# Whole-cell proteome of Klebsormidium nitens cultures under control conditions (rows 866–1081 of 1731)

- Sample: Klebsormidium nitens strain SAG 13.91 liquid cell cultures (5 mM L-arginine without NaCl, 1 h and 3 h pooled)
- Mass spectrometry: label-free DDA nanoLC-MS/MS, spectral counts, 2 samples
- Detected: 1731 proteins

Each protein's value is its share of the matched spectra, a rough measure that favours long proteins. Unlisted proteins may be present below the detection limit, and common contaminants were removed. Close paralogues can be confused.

- KFL_000010610 Peptidase S41 family protein [A0A0U9I689]	0.031%
- KFL_000930180 Chloroplast ribosomal protein S20 [A0A1Y1HVN3]	0.031%
- KFL_001670040 inorganic diphosphatase [A0A1Y1I0C1]	0.031%
- KFL_003700030 proline--tRNA ligase [A0A1Y1I9N3]	0.031%
- KFL_006250050 Proteasome subunit beta [A0A1Y1IMD4]	0.031%
- KFL_006360010 Multicopper oxidase [A0A1Y1ILT6]	0.031%
- KFL_005270080 Mitochondrial substrate carrier [A0A1Y1IL38]	0.031%
- KFL_007960050 Peptidase m16 domain protein [A0A1Y1IKX3]	0.031%
- KFL_006430090 ATP citrate synthase [A0A1Y1IK06]	0.031%
- KFL_002960030 DUF1517 domain-containing protein [A0A1Y1IEL0]	0.031%
- KFL_008620010 ATP citrate synthase [A0A1Y1ISQ9]	0.031%
- KFL_003190050 Obg-like ATPase 1 [A0A1Y1I7F4]	0.031%
- KFL_004170050 UVR domain containing protein [A0A1Y1II31]	0.031%
- KFL_000510120 Succinate dehydrogenase [ubiquinone] flavoprotein subunit, mitochondrial [A0A1Y1HTH6]	0.031%
- KFL_000180380 NADH-cytochrome b5 reductase [A0A1Y1HJN6]	0.031%
- KFL_001020250 C2 domain containing protein [A0A1Y1HU76]	0.031%
- KFL_000050500 Uncharacterized protein [A0A1Y1HHH0]	0.031%
- KFL_004670070 Importin alpha isoform [A0A0U9I7U8]	0.031%
- KFL_000300440 Uncharacterized protein [A0A0U9HII2]	0.031%
- KFL_000800140 Heat shock protein [A0A1Y1HY34]	0.031%
- KFL_000490350 STI1 domain-containing protein [A0A0U9HKW9]	0.031%
- KFL_000730090 Early light-induced protein [A0A1Y1HTK5]	0.031%
- KFL_000710260 DUF7798 domain-containing protein [A0A1Y1HVW0]	0.031%
- atpI ATP synthase subunit a, chloroplastic [A0A0U9HNG5]	0.031%
- KFL_002750010 Universal stress protein family protein [A0A1Y1I5E7]	0.031%
- KFL_001520060 DUF3456 domain-containing protein [A0A1Y1I477]	0.031%
- KFL_005150100 Vesicle-associated membrane protein [A0A1Y1IL63]	0.031%
- KFL_007960090 Elongation factor Tu [A0A1Y1IL30]	0.031%
- KFL_002280050 Pullulanase [A0A1Y1I819]	0.031%
- KFL_001490030 Rhodanese domain-containing protein [A0A1Y1I0G7]	0.031%
- KFL_008460020 mannose-1-phosphate guanylyltransferase [A0A1Y1IM91]	0.031%
- KFL_001300270 S-(hydroxymethyl)glutathione dehydrogenase [A0A1Y1HXS4]	0.031%
- KFL_005480100 Chloroplast import appara [A0A1Y1ILL9]	0.031%
- KFL_001300060 alcohol dehydrogenase [A0A1Y1HXQ7]	0.031%
- KFL_000700030 magnesium-protoporphyrin IX monomethyl ester (oxidative) cyclase [A0A1Y1HX06]	0.031%
- KFL_010530020 3-hydroxyisobutyrate dehydrogenase-related protein [A0A1Y1IPA0]	0.031%
- KFL_008970010 superoxide dismutase [A0A1Y1IRV3]	0.031%
- KFL_000640090 NAD-dependent epimerase/dehydratase domain-containing protein [A0A1Y1HRX0]	0.031%
- KFL_002870110 SET domain-containing protein [A0A1Y1ICF1]	0.031%
- KFL_005640030 Chlorophyll a-b binding protein, chloroplastic [A0A1Y1IIC1]	0.031%
- KFL_003290100 Macrocin O-methyltransferase [A0A1Y1I953]	0.031%
- KFL_002780020 FAD-binding domain-containing protein [A0A1Y1IDS8]	0.031%
- KFL_004240030 Carboxypeptidase [A0A1Y1IH48]	0.031%
- KFL_002540010 Acetyl-CoA carboxylase beta subunit [A0A1Y1ICG7]	0.031%
- KFL_001690020 glutamine--tRNA ligase [A0A1Y1HZ43]	0.031%
- KFL_001620090 Cullin-associated and neddylation-dissociated (CAND1) homolog [A0A1Y1I3N7]	0.031%
- KFL_002720060 DUF3119 family protein [A0A1Y1I857]	0.031%
- KFL_002800130 Sec14p-like phosphatidylinositol transfer family protein [A0A1Y1I6Y4]	0.031%
- KFL_001760110 Uncharacterized protein [A0A1Y1I2B3]	0.028%
- KFL_001840030 Prefoldin subunit 3 [A0A1Y1I066]	0.028%
- KFL_000180530 SMP domain-containing protein [A0A1Y1HJQ4]	0.028%
- KFL_001480150 P-loop containing nucleoside triphosphate hydrolases superfamily protein [A0A1Y1I3Y5]	0.028%
- KFL_004680110 Glutathione S-transferase [A0A1Y1IJU3]	0.028%
- KFL_000940300 peptidylprolyl isomerase [A0A1Y1HY78]	0.028%
- KFL_000160420 Uncharacterized protein [A0A1Y1HN80]	0.028%
- KFL_003690040 Thioredoxin domain-containing protein [A0A1Y1IAS9]	0.028%
- KFL_006040020 starch synthase [A0A1Y1IGY7]	0.028%
- KFL_001250040 Riboflavin synthase [A0A1Y1I3X9]	0.028%
- KFL_004970010 Alpha/beta hydrolase [A0A1Y1IE16]	0.028%
- KFL_004020060 indole-3-glycerol-phosphate synthase [A0A1Y1IB26]	0.028%
- rps4 Small ribosomal subunit protein uS4c [A0A0U9HVX4]	0.028%
- KFL_000540080 Uncharacterized protein [A0A0U9HQY9]	0.028%
- KFL_008740020 Magnesium protoporphyrin IX S-adenosyl methionine O-methyl transferase [A0A1Y1IQY4]	0.028%
- KFL_005900030 MEKHLA domain-containing protein [A0A1Y1IN27]	0.028%
- KFL_005790020 Phosphoglycerate mutase family protein [A0A1Y1ILC2]	0.028%
- KFL_000610030 Lysine--tRNA ligase [A0A0U9HIY3]	0.028%
- KFL_001240040 tRNA-binding domain-containing protein [A0A1Y1HYG9]	0.028%
- KFL_002550080 Chloroplast ribosomal protein L13 [A0A1Y1I9J9]	0.028%
- KFL_002170040 Pyruvate kinase [A0A1Y1I256]	0.028%
- KFL_001250190 Histone H2A [A0A1Y1HXE3]	0.028%
- KFL_001040200 Proteasome subunit beta [A0A1Y1I0B0]	0.028%
- KFL_000860080 Chloroplast ribosomal protein L24 [A0A1Y1HYM8]	0.028%
- KFL_001200020 Chlororespiratory reduction 6 [A0A1Y1I3J4]	0.028%
- KFL_007920030 Photosystem I subunit psaP [A0A1Y1IL07]	0.028%
- KFL_010610010 uracil phosphoribosyltransferase [A0A1Y1ITD2]	0.028%
- KFL_006270030 Uncharacterized protein [A0A1Y1IMF0]	0.028%
- KFL_005290010 COBRA C-terminal domain-containing protein [A0A1Y1IL47]	0.028%
- KFL_000900320 RRM domain-containing protein [A0A0U9HJ43]	0.028%
- KFL_002730080 DUF7734 domain-containing protein [A0A1Y1I5C4]	0.028%
- KFL_006380040 40S ribosomal protein S24 [A0A1Y1IHS4]	0.028%
- KFL_003510100 Uncharacterized protein [A0A1Y1IF79]	0.028%
- KFL_001510300 Alanine-glyoxylate aminotransferase AGT2 [A0A1Y1I5Z0]	0.028%
- KFL_002340130 Post-illumination chlorophyll fluorescence increase [A0A1Y1I4J8]	0.028%
- KFL_000200530 HTH cro/C1-type domain-containing protein [A0A1Y1HPJ8]	0.028%
- KFL_002710070 peptidylprolyl isomerase [A0A1Y1I838]	0.028%
- KFL_000400240 Eukaryotic translation initiation factor 3 subunit J [A0A1Y1HMN2]	0.028%
- KFL_000330130 valine--tRNA ligase [A0A1Y1HSN5]	0.028%
- KFL_000210390 Protein kinase superfamily protein [A0A1Y1HLT4]	0.028%
- KFL_000320180 Uncharacterized protein [A0A1Y1HQQ2]	0.028%
- KFL_001350060 Maltose O-acetyltransferase [A0A1Y1HZB6]	0.028%
- KFL_000320090 60S ribosomal protein L27A [A0A1Y1HRA2]	0.028%
- KFL_000690040 Plastid-lipid associated protein PAP [A0A1Y1HT73]	0.028%
- KFL_000030750 SnoaL-like domain-containing protein [A0A1Y1HPP5]	0.028%
- KFL_002480050 Uncharacterized protein [A0A1Y1IAC4]	0.028%
- KFL_001000170 Chlorophyll a-b binding protein, chloroplastic [A0A1Y1HTY6]	0.028%
- KFL_000710240 peptidylprolyl isomerase [A0A1Y1HV92]	0.028%
- KFL_003580030 Delta-1-pyrroline-5-carboxylate dehydrogenase 1 protein [A0A1Y1IDJ6]	0.028%
- KFL_000500370 26S proteasome regulatory subunit [A0A1Y1HNR3]	0.028%
- KFL_002460150 Plastid lipid-associated protein/fibrillin conserved domain-containing protein [A0A1Y1I3X8]	0.028%
- KFL_002960010 CCT-theta [A0A1Y1ICV6]	0.028%
- KFL_000130460 Plastid-specific ribosomal protein PSRP-1 [A0A1Y1HKI7]	0.028%
- KFL_000230130 Early light-induced protein [A0A1Y1HMU4]	0.028%
- KFL_001040020 Obg-like ATPase 1 [A0A1Y1HYE8]	0.028%
- KFL_000300280 Glutathione synthetase [A0A0U9HIG4]	0.028%
- KFL_000050660 V-type proton ATPase subunit a [A0A1Y1HHI9]	0.028%
- KFL_000280160 Proteasome subunit beta [A0A1Y1HQP5]	0.028%
- KFL_000930200 NADH dehydrogenase [ubiquinone] flavoprotein 1, mitochondrial [A0A1Y1HTC7]	0.028%
- KFL_004130090 SOUL heme-binding family protein [A0A1Y1ICE9]	0.028%
- KFL_006860030 Serine threonine protein phosphatase 2A regulatory subunit [A0A1Y1IIV6]	0.028%
- KFL_004210050 Alpha-soluble NSF attachment protein [A0A1Y1II80]	0.028%
- KFL_007520030 Oxoprolinase [A0A1Y1IM99]	0.028%
- KFL_009850020 Predicted E3 ubiquitin ligase [A0A1Y1IN71]	0.028%
- KFL_004660100 Eukaryotic translation initiation factor 3 subunit K [A0A1Y1IL92]	0.028%
- KFL_008120040 Eukaryotic translation initiation factor 3 subunit L [A0A1Y1IL28]	0.028%
- KFL_005850030 SnoaL-like domain-containing protein [A0A1Y1IKP2]	0.028%
- petD Cytochrome b6-f complex subunit 4 [A0A0U9HT92]	0.028%
- KFL_006060050 Uncharacterized protein [A0A1Y1IJ56]	0.028%
- KFL_006480040 Fibrillin family protein [A0A1Y1IM24]	0.028%
- KFL_005400070 Dolichyl-diphosphooligosaccharide--protein glycosyltransferase subunit 1 [A0A1Y1ILT8]	0.028%
- KFL_004370010 Cysteine proteinase inhibitor [A0A1Y1IHJ0]	0.028%
- KFL_008590050 Mitochondrial or chloroplast ribosomal protein S13 [A0A1Y1IUC8]	0.028%
- KFL_003270050 Putative nuclear transport factor 2 [A0A1Y1IG03]	0.028%
- KFL_005890040 Carboxypeptidase [A0A1Y1IPG3]	0.028%
- KFL_002320030 RRM domain-containing protein [A0A1Y1I7H0]	0.028%
- KFL_012440010 Nicotinate phosphoribosyltransferase [A0A1Y1IQM0]	0.028%
- KFL_000400200 Glutathione transferase [A0A1Y1HTM6]	0.028%
- KFL_009010030 Protein kinase-like domain containing protein [A0A1Y1IR90]	0.028%
- KFL_000720250 D-isomer-specific 2-hydroxy acid dehydrogenase superfamily [A0A1Y1HXB3]	0.028%
- KFL_002160070 NAD(P)-binding Rossmann-fold superfamily protein [A0A1Y1I8G7]	0.028%
- KFL_004900070 Guanosine nucleotide diphosphate dissociation inhibitor [A0A1Y1IDY7]	0.028%
- KFL_006810010 Ammonium transporter [A0A1Y1IIR8]	0.028%
- KFL_008560030 Carboxypeptidase [A0A1Y1IMC2]	0.028%
- KFL_005410030 Methylenetetrahydrofolate dehydrogenase [A0A1Y1IG35]	0.028%
- KFL_000360400 Helicase [A0A1Y1HT45]	0.028%
- KFL_002580080 Vesicle-fusing ATPase [A0A1Y1I8X1]	0.028%
- KFL_000190560 Mitochondrial ribosomal protein L12 [A0A1Y1HNS7]	0.025%, seen in 1 of 2
- KFL_002360130 Twin-arginine translocation protein [A0A0U9HS16]	0.025%
- KFL_001930180 SNF7 family protein [A0A1Y1I0S2]	0.025%
- KFL_001710150 Putative isocitrate lyase [A0A1Y1HZA0]	0.025%
- KFL_004880100 Thioredoxin domain-containing protein [A0A1Y1IDS6]	0.025%
- KFL_000380110 Peroxin 11 family protein [A0A1Y1HVB6]	0.025%
- KFL_001340120 Large ribosomal subunit protein uL29c [A0A1Y1I4L6]	0.025%
- KFL_003570080 phosphoribosylamine--glycine ligase [A0A1Y1IDI5]	0.025%
- KFL_001760080 Alpha/beta hydrolase [A0A1Y1I3V2]	0.025%
- KFL_003850060 MOSC domain-containing protein [A0A1Y1IAA0]	0.025%
- KFL_005900080 Regucalcin [A0A1Y1IIU2]	0.025%
- KFL_005420020 AB hydrolase-1 domain-containing protein [A0A1Y1IKD4]	0.025%
- KFL_001320180 AMP-activated protein kinase glycogen-binding domain-containing protein [A0A1Y1HWI4]	0.025%
- KFL_003030140 Nucleosome assembly protein [A0A1Y1IC51]	0.025%
- KFL_000090550 Putative DJ-1 family protein [A0A1Y1HM04]	0.025%
- KFL_001060280 DUF427 domain-containing protein [A0A1Y1HUI7]	0.025%
- KFL_003480060 Uncharacterized protein [A0A1Y1IBL8]	0.025%
- KFL_002800060 Putative RNA recognition motif containing protein [A0A1Y1IC41]	0.025%
- KFL_000030540 Nucleic acid-binding [A0A1Y1HPM5]	0.025%
- KFL_000610210 Tryptophan synthase [A0A0U9HR92]	0.025%
- KFL_001600190 Large ribosomal subunit protein uL4c [A0A1Y1I2W1]	0.025%
- KFL_006720060 Uncharacterized protein [A0A1Y1IMK2]	0.025%
- KFL_011800010 Mitochondrial import inner membrane translocase subunit [A0A1Y1IU56]	0.025%
- KFL_008020050 Nucleotide exchange factor Fes1 domain-containing protein [A0A1Y1IKY5]	0.025%
- KFL_000120600 ARM repeat superfamily protein [A0A1Y1HIT4]	0.025%
- KFL_001360190 Plastocyanin [A0A1Y1HZG2]	0.025%
- KFL_007640020 60S ribosomal protein L11 [A0A1Y1IKB2]	0.025%
- KFL_000050650 Uncharacterized protein [A0A1Y1HL95]	0.025%
- KFL_000210060 Phospholipase B-like [A0A1Y1HK37]	0.025%
- KFL_001690090 Uncharacterized protein [A0A1Y1I432]	0.025%
- KFL_001660170 VOC domain-containing protein [A0A1Y1I1P7]	0.025%
- KFL_006670040 Glycoside hydrolase [A0A0U9HKY6]	0.025%
- KFL_000920240 One-helix protein [A0A0U9HJA6]	0.025%
- KFL_000540210 S1 RNA binding domain containing protein [A0A0U9HIM2]	0.025%
- KFL_003160060 Proteasome subunit beta [A0A1Y1I8J0]	0.025%
- KFL_001200270 ATP-dependent Clp protease ATP-binding subunit [A0A1Y1HX29]	0.025%
- KFL_000250340 NADH-dehydrogenase [A0A1Y1HRG8]	0.025%
- KFL_000930240 Alpha/beta-Hydrolases superfamily protein [A0A1Y1I184]	0.025%
- KFL_002710090 Uncharacterized protein [A0A1Y1I586]	0.025%
- KFL_001090310 Rubisco accumulation factor 1 C-terminal domain-containing protein [A0A1Y1HUT7]	0.025%
- KFL_000060040 60S ribosomal protein L17 [A0A0U9HTD8]	0.025%
- ndhAa NAD(P)H-quinone oxidoreductase subunit 1, chloroplastic [A0A0U9HKR8]	0.025%
- KFL_002890020 Uncharacterized protein [A0A1Y1I649]	0.025%
- KFL_003310150 40S ribosomal protein S20 [A0A1Y1I981]	0.025%
- KFL_000930250 Ubiquinone biosynthesis protein [A0A1Y1HXH6]	0.025%
- KFL_003050040 RRM domain-containing protein [A0A1Y1I9Q3]	0.025%
- KFL_001730210 Histone H2B [A0A1Y1I7E3]	0.025%
- KFL_006320030 Chlorophyll synthase [A0A1Y1IHS9]	0.025%
- KFL_013280010 Uncharacterized protein [A0A1Y1IW79]	0.025%
- KFL_000020100 TOM20 mitochondrial import outer membrane translocon protein [A0A1Y1HKI6]	0.025%
- KFL_002600160 Lactoylglutathione lyase [A0A1Y1ICV3]	0.025%
- KFL_000770130 40S ribosomal protein S23 [A0A1Y1HRR0]	0.025%
- KFL_000550030 Glutathione S-transferase [A0A1Y1HPC0]	0.025%
- KFL_001400070 T-complex protein 1 subunit eta [A0A1Y1HYF8]	0.025%
- KFL_000480410 Gamma carbonic anhydrase [A0A1Y1HNI1]	0.025%
- KFL_000140200 starch synthase [A0A1Y1HNE2]	0.025%
- KFL_000440030 Ferredoxin-thioredoxin reductase catalytic chain, chloroplastic [A0A1Y1HSM8]	0.025%
- KFL_004970040 L-dopachrome isomerase [A0A1Y1IKK0]	0.025%
- KFL_000280480 DUF7880 domain-containing protein [A0A1Y1HMV9]	0.025%
- KFL_002720090 SnoaL-like domain-containing protein [A0A1Y1I5B0]	0.025%
- KFL_006980050 Uncharacterized protein [A0A1Y1IL82]	0.025%
- KFL_003000150 Thioredoxin domain-containing protein [A0A1Y1I9I3]	0.025%
- KFL_001090030 S-(hydroxymethyl)glutathione dehydrogenase [A0A1Y1HUQ7]	0.025%
- KFL_004730060 Glutamate--cysteine ligase [A0A1Y1ILG6]	0.025%
- KFL_003440120 Peptidyl-prolyl cis-trans isomerase [A0A1Y1IDX9]	0.025%
- KFL_003440010 Thioredoxin domain-containing protein [A0A1Y1I8N4]	0.025%
- KFL_000530280 Mitochondrial phosphate carrier protein [A0A1Y1HTS3]	0.025%
- KFL_009810030 Putative apoptosis inhibitory protein 5 [A0A1Y1IVN6]	0.025%
- KFL_000250170 DUF1995 domain-containing protein [A0A1Y1HKM1]	0.025%
- KFL_000100450 Endosomal targeting BRO1-like domain-containing protein [A0A1Y1HIG3]	0.025%
- KFL_000180500 Pleiotropic drug resistance protein [A0A1Y1HQC7]	0.025%
- KFL_000390460 Coatomer subunit epsilon [A0A1Y1HTI9]	0.025%
- KFL_007510010 Endo-1,5-alpha-L-arabinanase A [A0A1Y1IKE6]	0.025%
- KFL_000560080 Alpha/beta hydrolase superfamily [A0A1Y1HXD3]	0.025%
- KFL_000420250 Imidazole glycerol phosphate synthase hisHF [A0A1Y1HMV7]	0.025%
- KFL_004280140 PsbP domain-containing protein 3 [A0A1Y1ICX3]	0.025%
- KFL_004170090 Histone H3 [A0A1Y1IGX4]	0.025%
- KFL_002620180 Ubiquitin family protein [A0A1Y1I7N6]	0.025%
- KFL_000270290 Thioesterase domain-containing protein [A0A1Y1HKY6]	0.025%
- KFL_001830180 Rubredoxin-like domain-containing protein [A0A1Y1I029]	0.025%
- KFL_002350180 Uncharacterized protein [A0A1Y1I4M0]	0.025%